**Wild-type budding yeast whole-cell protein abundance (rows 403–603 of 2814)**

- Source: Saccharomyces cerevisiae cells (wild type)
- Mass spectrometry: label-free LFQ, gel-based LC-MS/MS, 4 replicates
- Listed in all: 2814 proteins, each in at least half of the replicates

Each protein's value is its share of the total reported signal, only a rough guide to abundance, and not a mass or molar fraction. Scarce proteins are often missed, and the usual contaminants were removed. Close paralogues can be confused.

| rank | symbol | accession | protein name | amount (ppm) |
| --- | --- | --- | --- | --- |
| 403 | YLR179C | Q06252 | Uncharacterized protein YLR179C | 360 |
| 404 | NSP1 | P14907 | Nucleoporin NSP1 | 360 |
| 405 | RPC40 | P07703 | DNA-directed RNA polymerases I and III subunit RPAC1 | 360 |
| 406 | HSP26 | P15992 | Heat shock protein 26 | 360 |
| 407 | IDH2 | P28241 | Isocitrate dehydrogenase [NAD] subunit 2, mitochondrial | 360 |
| 408 | BMH2 | P34730 | Protein BMH2 | 360 |
| 409 | RPS0A | P32905 | Small ribosomal subunit protein uS2A | 360 |
| 410 | IDH1 | P28834 | Isocitrate dehydrogenase [NAD] subunit 1, mitochondrial | 360 |
| 411 | SEC23 | P15303 | Protein transport protein SEC23 | 350 |
| 412 | COR1 | P07256 | Cytochrome b-c1 complex subunit 1, mitochondrial | 350 |
| 413 | MAP1 | Q01662 | Methionine aminopeptidase 1 | 350 |
| 414 | SRO9 | P25567 | RNA-binding protein SRO9 | 350 |
| 415 | SUP35 | P05453 | Eukaryotic peptide chain release factor GTP-binding subunit | 350 |
| 416 | LYS2 | P07702 | L-2-aminoadipate reductase | 350 |
| 417 | ARP3 | P47117 | Actin-related protein 3 | 350 |
| 418 | DPM1 | P14020 | Dolichol-phosphate mannosyltransferase | 350 |
| 419 | BEM2 | P39960 | GTPase-activating protein BEM2/IPL2 | 340 |
| 420 | SEC26 | P41810 | Coatomer subunit beta | 340 |
| 421 | SEC27 | P41811 | Coatomer subunit beta' | 340 |
| 422 | ARX1 | Q03862 | Probable metalloprotease ARX1 | 340 |
| 423 | SAM4 | Q08985 | Homocysteine S-methyltransferase 2 | 340 |
| 424 | ADE4 | P04046 | Amidophosphoribosyltransferase | 340 |
| 425 | RPL14A | P36105 | Large ribosomal subunit protein eL14A | 340 |
| 426 | SEC24 | P40482 | Protein transport protein SEC24 | 340 |
| 427 | TIF34 | P40217 | Eukaryotic translation initiation factor 3 subunit I | 340 |
| 428 | GDI1 | P39958 | Rab GDP-dissociation inhibitor | 340 |
| 429 | SBP1 | P10080 | Single-stranded nucleic acid-binding protein | 340 |
| 430 | RPT5 | P33297 | 26S proteasome regulatory subunit 6A | 330 |
| 431 | RPP1B | P10622 | Large ribosomal subunit protein P1B | 330 |
| 432 | RKI1 | Q12189 | Ribose-5-phosphate isomerase | 330 |
| 433 | HNT1 | Q04344 | Adenosine 5'-monophosphoramidase HNT1 | 330 |
| 434 | IMD4 | P50094 | Inosine-5'-monophosphate dehydrogenase 4 | 330 |
| 435 | YPR1 | Q12458 | Aldehyde reductase YPR1 | 330 |
| 436 | ADE16 | P54113 | Bifunctional purine biosynthesis protein ADE16 | 330 |
| 437 | CPR3 | P25719 | Peptidyl-prolyl cis-trans isomerase C, mitochondrial | 330 |
| 438 | LSC1 | P53598 | Succinate--CoA ligase [ADP-forming] subunit alpha, mitochondrial | 330 |
| 439 | MTD1 | Q02046 | Methylenetetrahydrofolate dehydrogenase [NAD(+)] | 330 |
| 440 | TRP3 | P00937 | Multifunctional tryptophan biosynthesis protein | 330 |
| 441 | YGR054W | P53235 | Eukaryotic translation initiation factor 2A | 320 |
| 442 | FUN12 | P39730 | Eukaryotic translation initiation factor 5B | 320 |
| 443 | LEU4 | P06208 | 2-isopropylmalate synthase | 320 |
| 444 | YER156C | P40093 | MYG1 protein YER156C | 320 |
| 445 | GCV2 | P49095 | Glycine dehydrogenase (decarboxylating), mitochondrial | 320 |
| 446 | TSC13 | Q99190 | Very-long-chain enoyl-CoA reductase | 320 |
| 447 | NOP58 | Q12499 | Nucleolar protein 58 | 320 |
| 448 | TPS2 | P31688 | Trehalose-phosphatase | 320 |
| 449 | YMR315W | Q04869 | Uncharacterized protein YMR315W | 320 |
| 450 | SSB1 | P11484 | Ribosome-associated molecular chaperone SSB1 | 320 |
| 451 | RPN6 | Q12377 | 26S proteasome regulatory subunit RPN6 | 310 |
| 452 | BAT2 | P47176 | Branched-chain-amino-acid aminotransferase, cytosolic | 310 |
| 453 | GLK1 | P17709 | Glucokinase-1 | 310 |
| 454 | LIA1 | P47120 | Deoxyhypusine hydroxylase | 310 |
| 455 | RPL9A | P05738 | Large ribosomal subunit protein uL6A | 310 |
| 456 | SPT16 | P32558 | FACT complex subunit SPT16 | 310 |
| 457 | YPT1 | P01123 | GTP-binding protein YPT1 | 310 |
| 458 | SAR1 | P20606 | Small COPII coat GTPase SAR1 | 310 |
| 459 | SCL1 | P21243 | Proteasome subunit alpha type-1 | 300 |
| 460 | EDE1 | P34216 | EH domain-containing and endocytosis protein 1 | 300 |
| 461 | RPN9 | Q04062 | 26S proteasome regulatory subunit RPN9 | 300 |
| 462 | PNC1 | P53184 | Nicotinamidase | 300 |
| 463 | PAN5 | P38787 | 2-dehydropantoate 2-reductase | 300 |
| 464 | CAR1 | P00812 | Arginase | 300 |
| 465 | SEC18 | P18759 | Vesicular-fusion protein SEC18 | 300 |
| 466 | SFA1 | P32771 | S-(hydroxymethyl)glutathione dehydrogenase | 300 |
| 467 | RPN5 | Q12250 | 26S proteasome regulatory subunit RPN5 | 300 |
| 468 | PRS1 | P32895 | Ribose-phosphate pyrophosphokinase 1 | 290 |
| 469 | SPT6 | P23615 | Transcription elongation factor SPT6 | 290 |
| 470 | RPB2 | P08518 | DNA-directed RNA polymerase II subunit RPB2 | 290 |
| 471 | ARP2 | P32381 | Actin-related protein 2 | 290 |
| 472 | HCR1 | Q05775 | Eukaryotic translation initiation factor 3 subunit J | 290 |
| 473 | ILV6 | P25605 | Acetolactate synthase small subunit, mitochondrial | 290 |
| 474 | FSH1 | P38777 | Family of serine hydrolases 1 | 290 |
| 475 | PHO3 | P24031 | Constitutive acid phosphatase | 280 |
| 476 | CDC37 | P06101 | Hsp90 co-chaperone Cdc37 | 280 |
| 477 | PGM1 | P33401 | Phosphoglucomutase 1 | 280 |
| 478 | NOP7 | P53261 | Pescadillo homolog | 280 |
| 479 | ARA1 | P38115 | D-arabinose dehydrogenase [NAD(P)+] heavy chain | 280 |
| 480 | LAP3 | Q01532 | Cysteine proteinase 1, mitochondrial | 280 |
| 481 | GFA1 | P14742 | Glutamine--fructose-6-phosphate aminotransferase [isomerizing] | 280 |
| 482 | RPN7 | Q06103 | 26S proteasome regulatory subunit RPN7 | 280 |
| 483 | IDI1 | P15496 | Isopentenyl-diphosphate delta-isomerase | 270 |
| 484 | TUF1 | P02992 | Elongation factor Tu, mitochondrial | 270 |
| 485 | RPN8 | Q08723 | 26S proteasome regulatory subunit RPN8 | 270 |
| 486 | RPL37B | P51402 | Large ribosomal subunit protein eL37B | 270 |
| 487 | AIP1 | P46680 | Actin-interacting protein 1 | 270 |
| 488 | FKS1 | P38631 | 1,3-beta-glucan synthase component FKS1 | 270 |
| 489 | PRE5 | P40302 | Proteasome subunit alpha type-6 | 270 |
| 490 | APE1 | P14904 | Vacuolar aminopeptidase 1 | 260 |
| 491 | ILV1 | P00927 | Threonine dehydratase, mitochondrial | 260 |
| 492 | ATP3 | P38077 | ATP synthase subunit gamma, mitochondrial | 260 |
| 493 | CBF5 | P33322 | H/ACA ribonucleoprotein complex subunit CBF5 | 260 |
| 494 | GCV1 | P48015 | Aminomethyltransferase, mitochondrial | 260 |
| 495 | MYO5 | Q04439 | Myosin-5 | 260 |
| 496 | CCS1 | P40202 | Superoxide dismutase 1 copper chaperone | 260 |
| 497 | DHH1 | P39517 | ATP-dependent RNA helicase DHH1 | 260 |
| 498 | AAP1 | P37898 | Alanine/arginine aminopeptidase | 260 |
| 499 | PRD1 | P25375 | Saccharolysin | 260 |
| 500 | AIM9 | P40053 | Altered inheritance of mitochondria protein 9, mitochondrial | 250 |
| 501 | PRE10 | P21242 | Probable proteasome subunit alpha type-7 | 250 |
| 502 | YOL098C | Q12496 | Uncharacterized protein YOL098C | 250 |
| 503 | PRE8 | P23639 | Proteasome subunit alpha type-2 | 250 |
| 504 | PUP2 | P32379 | Proteasome subunit alpha type-5 | 250 |
| 505 | ERG9 | P29704 | Squalene synthase ERG9 | 250 |
| 506 | LYS12 | P40495 | Homoisocitrate dehydrogenase, mitochondrial | 250 |
| 507 | PDR5 | P33302 | Pleiotropic ABC efflux transporter of multiple drugs | 250 |
| 508 | CRN1 | Q06440 | Coronin-like protein | 250 |
| 509 | RPE1 | P46969 | Ribulose-phosphate 3-epimerase | 250 |
| 510 | RLP7 | P40693 | Ribosome biogenesis protein RLP7 | 250 |
| 511 | HCH1 | P53834 | Hsp90 co-chaperone HCH1 | 250 |
| 512 | NPL3 | Q01560 | Serine/arginine (SR)-type shuttling mRNA binding protein NPL3 | 250 |
| 513 | HHT1 | P61830 | Histone H3 | 240 |
| 514 | KAP95 | Q06142 | Importin subunit beta-1 | 240 |
| 515 | GCS1 | P35197 | ADP-ribosylation factor GTPase-activating protein GCS1 | 240 |
| 516 | PRS3 | P38689 | Ribose-phosphate pyrophosphokinase 3 | 240 |
| 517 | SRP1 | Q02821 | Importin subunit alpha | 240 |
| 518 | SUI3 | P09064 | Eukaryotic translation initiation factor 2 subunit beta | 240 |
| 519 | PST2 | Q12335 | Protoplast secreted protein 2 | 240 |
| 520 | SEC7 | P11075 | ADP-ribosylation factor guanine nucleotide-exchange factor SEC7 | 240 |
| 521 | RPT1 | P33299 | 26S proteasome regulatory subunit 7 homolog | 240 |
| 522 | YOL057W | Q08225 | Probable dipeptidyl peptidase 3 | 240 |
| 523 | YMR027W | Q04371 | Damage-control phosphatase YMR027W | 240 |
| 524 | NUG1 | P40010 | Nuclear GTP-binding protein NUG1 | 240 |
| 525 | LEU9 | Q12166 | 2-isopropylmalate synthase 2, mitochondrial | 240 |
| 526 | MCR1 | P36060 | NADH-cytochrome b5 reductase 2 | 240 |
| 527 | TRM1 | P15565 | tRNA (guanine(26)-N(2))-dimethyltransferase, mitochondrial | 240 |
| 528 | GDA1 | P32621 | Guanosine-diphosphatase | 240 |
| 529 | DUR1,2 | P32528 | Urea amidolyase | 230 |
| 530 | HMF1 | P40037 | Protein HMF1 | 230 |
| 531 | YNK1 | P36010 | Nucleoside diphosphate kinase | 230 |
| 532 | RPN12 | P32496 | 26S proteasome regulatory subunit RPN12 | 230 |
| 533 | LAP2 | Q10740 | Leucine aminopeptidase 2 | 230 |
| 534 | MRH1 | Q12117 | Protein MRH1 | 230 |
| 535 | MDH3 | P32419 | Malate dehydrogenase, peroxisomal | 230 |
| 536 | SFM1 | Q12314 | Protein arginine N-methyltransferase SFM1 | 230 |
| 537 | NOG2 | P53742 | Nucleolar GTP-binding protein 2 | 230 |
| 538 | ALO1 | P54783 | D-arabinono-1,4-lactone oxidase | 230 |
| 539 | TPD3 | P31383 | Protein phosphatase PP2A regulatory subunit A | 230 |
| 540 | PRE6 | P40303 | Proteasome subunit alpha type-4 | 230 |
| 541 | ATP5 | P09457 | ATP synthase subunit 5, mitochondrial | 230 |
| 542 | NCP1 | P16603 | NADPH--cytochrome P450 reductase | 230 |
| 543 | RVB1 | Q03940 | RuvB-like protein 1 | 220 |
| 544 | PUB1 | P32588 | Nuclear and cytoplasmic polyadenylated RNA-binding protein PUB1 | 220 |
| 545 | ERB1 | Q04660 | Ribosome biogenesis protein ERB1 | 220 |
| 546 | TOM40 | P23644 | Mitochondrial import receptor subunit TOM40 | 220 |
| 547 | GLO3 | P38682 | ADP-ribosylation factor GTPase-activating protein GLO3 | 220 |
| 548 | TPS3 | P38426 | Trehalose synthase complex regulatory subunit TPS3 | 220 |
| 549 | TCB3 | Q03640 | Tricalbin-3 | 220 |
| 550 | PDX3 | P38075 | Pyridoxamine 5'-phosphate oxidase | 220 |
| 551 | CPS1 | P27614 | Carboxypeptidase S | 220 |
| 552 | SAM2 | P19358 | S-adenosylmethionine synthase 2 | 220 |
| 553 | TIF11 | P38912 | Eukaryotic translation initiation factor 1A | 220 |
| 554 | UBI4 | P0CG63 | Polyubiquitin | 220 |
| 555 | RPC10 | P40422 | DNA-directed RNA polymerases I, II, and III subunit RPABC4 | 210 |
| 556 | YNL134C | P53912 | Uncharacterized protein YNL134C | 210 |
| 557 | PHO13 | P19881 | 4-nitrophenylphosphatase | 210 |
| 558 | RPT6 | Q01939 | 26S proteasome regulatory subunit 8 homolog | 210 |
| 559 | CHA1 | P25379 | Catabolic L-serine/threonine dehydratase | 210 |
| 560 | APE4 | P38821 | Aspartyl aminopeptidase 4 | 210 |
| 561 | SER33 | P40510 | D-3-phosphoglycerate dehydrogenase 2 | 210 |
| 562 | ASP1 | P38986 | L-asparaginase 1 | 210 |
| 563 | NIF3 | P53081 | NGG1-interacting factor 3 | 210 |
| 564 | PRS5 | Q12265 | Ribose-phosphate pyrophosphokinase 5 | 210 |
| 565 | YNR021W | P53723 | UPF0674 endoplasmic reticulum membrane protein YNR021W | 210 |
| 566 | ARG7 | Q04728 | Arginine biosynthesis bifunctional protein ArgJ, mitochondrial | 210 |
| 567 | ACO2 | P39533 | Homocitrate dehydratase, mitochondrial | 210 |
| 568 | MAP2 | P38174 | Methionine aminopeptidase 2 | 210 |
| 569 | PUF6 | Q04373 | Pumilio homology domain family member 6 | 210 |
| 570 | ARF2 | P19146 | ADP-ribosylation factor 2 | 210 |
| 571 | TUP1 | P16649 | General transcriptional corepressor TUP1 | 210 |
| 572 | RPN3 | P40016 | 26S proteasome regulatory subunit RPN3 | 210 |
| 573 | HEM15 | P16622 | Ferrochelatase, mitochondrial | 210 |
| 574 | MRT4 | P33201 | Ribosome assembly factor MRT4 | 210 |
| 575 | PUS1 | Q12211 | tRNA pseudouridine synthase 1 | 210 |
| 576 | TY1B-ER1/TY1B-A | Q03612 | Transposon Ty1-ER1 Gag-Pol polyprotein | 210 |
| 577 | KTR1 | P27810 | Alpha-1,2 mannosyltransferase KTR1 | 200 |
| 578 | UBP6 | P43593 | Ubiquitin carboxyl-terminal hydrolase 6 | 200 |
| 579 | PEX25 | Q02969 | Peroxisomal membrane protein PEX25 | 200 |
| 580 | RFA1 | P22336 | Replication factor A protein 1 | 200 |
| 581 | SEC63 | P14906 | Protein translocation protein SEC63 | 200 |
| 582 | STE23 | Q06010 | A-factor-processing enzyme | 200 |
| 583 | BNA6 | P43619 | Nicotinate-nucleotide pyrophosphorylase [carboxylating] | 200 |
| 584 | LSC2 | P53312 | Succinate--CoA ligase [ADP-forming] subunit beta, mitochondrial | 200 |
| 585 | TPA1 | P40032 | Prolyl 3,4-dihydroxylase TPA1 | 200 |
| 586 | TMA108 | P40462 | Protein TMA108 | 200 |
| 587 | FCY1 | Q12178 | Cytosine deaminase | 190 |
| 588 | PIM1 | P36775 | Lon protease homolog, mitochondrial | 190 |
| 589 | TUM1 | Q08686 | Thiosulfate sulfurtransferase TUM1 | 190 |
| 590 | CBR1 | P38626 | NADH-cytochrome b5 reductase 1 | 190 |
| 591 | CCP1 | P00431 | Cytochrome c peroxidase, mitochondrial | 190 |
| 592 | HRP1 | Q99383 | Nuclear polyadenylated RNA-binding protein 4 | 190 |
| 593 | SVF1 | Q05515 | Ceramide-binding protein SVF1 | 190 |
| 594 | PRE7 | P23724 | Proteasome subunit beta type-6 | 190 |
| 595 | HYR1 | P40581 | Glutathione peroxidase-like peroxiredoxin HYR1 | 190 |
| 596 | LYS1 | P38998 | Saccharopine dehydrogenase [NAD(+), L-lysine-forming] | 190 |
| 597 | MTC1 | P47018 | Maintenance of telomere capping protein 1 | 190 |
| 598 | SAC1 | P32368 | Phosphatidylinositol-3-phosphatase SAC1 | 190 |
| 599 | ARG1 | P22768 | Argininosuccinate synthase | 190 |
| 600 | NOP2 | P40991 | 25S rRNA (cytosine(2870)-C(5))-methyltransferase | 180 |
| 601 | YJL055W | P47044 | LOG family protein YJL055W | 180 |
| 602 | VIP1 | Q06685 | Inositol hexakisphosphate and diphosphoinositol-pentakisphosphate kinase | 180 |
| 603 | YPL225W | Q08971 | Protein PBDC1 homolog | 180 |